XYLB, Xylulose kinase in Bos taurus [Q3SYZ6]

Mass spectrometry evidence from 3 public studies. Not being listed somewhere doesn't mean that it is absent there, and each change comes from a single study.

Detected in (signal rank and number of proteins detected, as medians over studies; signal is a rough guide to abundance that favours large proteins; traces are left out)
- kidney	no. 420 of 5200 (1 study)
- submandibular gland	no. 690 of 3100 (1 study)

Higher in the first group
- small extracellular vesicles isolated by ultracentrifugation from foetal bovine serum | heat inactivation after EV depletion vs heat inactivation before EV depletion | 1.5× (n=3)